# Enterolactone

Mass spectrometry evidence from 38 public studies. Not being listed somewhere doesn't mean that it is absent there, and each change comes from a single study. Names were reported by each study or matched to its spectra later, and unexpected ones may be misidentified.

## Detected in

* feces (Homo sapiens): 8 studies
* feces (Mus musculus): 8 studies
* urine (Homo sapiens): 6 studies
* cecum (Mus musculus): 3 studies
* feces (Rattus norvegicus): 3 studies
* blood plasma (Homo sapiens): 2 studies
* stool (Homo sapiens): 2 studies
* colon contents (Mus musculus): 2 studies
* cecal contents (Mus musculus): 2 studies
* feces (Ceratotherium simum simum): 1 study
* blood plasma (Equus caballus): 1 study
* blood serum (Homo sapiens): 1 study
* colon mucosa (Mus musculus): 1 study
* stomach contents (Mus musculus): 1 study
* distal small intestine contents (Mus musculus): 1 study
* rumen fluid (Ovis aries): 1 study
* cecum (Rattus norvegicus): 1 study
* cecal contents (Rattus norvegicus): 1 study
* feces (microbial community with Mus musculus): 1 study
* feces (microbial community with Capra hircus): 1 study
* feces (microbial community with Equus quagga): 1 study
* feces (microbial community with Gorilla gorilla): 1 study
* feces (microbial community with Hylobates lar): 1 study
* feces (microbial community with Loxodonta africana): 1 study
* feces (microbial community with Mandrillus sphinx): 1 study
* feces (microbial community with Ovis aries): 1 study
* feces (microbial community with Pan troglodytes): 1 study

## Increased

* 6 weeks of flaxseed diet vs before intervention [stool of postmenopausal women]: 5.8× (n=74)

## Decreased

* restraint stress (collected immediately) vs naive [caecal contents of adult male colonized germ-free C57BL/6J mice]: 2× (n=7)
* amoxicillin vs vehicle [luminal contents of the cecum of C57BL/6 mice]: 87× (n=6)
* amoxicillin vs vehicle [luminal contents of the colon of C57BL/6 mice]: 86× (n=5)
* amoxicillin vs vehicle [luminal contents of the distal small intestine of C57BL/6 mice]: 9.6× (n=6)
* amoxicillin vs vehicle [luminal contents of the mid small intestine of C57BL/6 mice]: 3.6× (n=6)
* amoxicillin vs vehicle [luminal contents of the proximal small intestine of C57BL/6 mice]: 4.1× (n=6)
* amoxicillin vs vehicle [luminal contents of the stomach of C57BL/6 mice]: 9.9× (n=6)
* 4-day vegetarian diet vs habitual omnivorous diet [urine of healthy omnivorous adult women]: 2.1× (n=35)